Title: Meox2 (Homeobox protein MOX-2) in Mus musculus

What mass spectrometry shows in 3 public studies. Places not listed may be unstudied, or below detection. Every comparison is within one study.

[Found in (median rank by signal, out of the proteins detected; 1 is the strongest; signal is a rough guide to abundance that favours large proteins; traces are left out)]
tendon  no. 2000 of 3600 (1 study)
MIN6 cells  no. 4700 of 8300 (1 study)

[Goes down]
cold (5 °C) vs thermoneutral (30 °C), 3 weeks, in subcutaneous white adipose tissue of male C57BL/6J mice: 1.9-fold (n=5)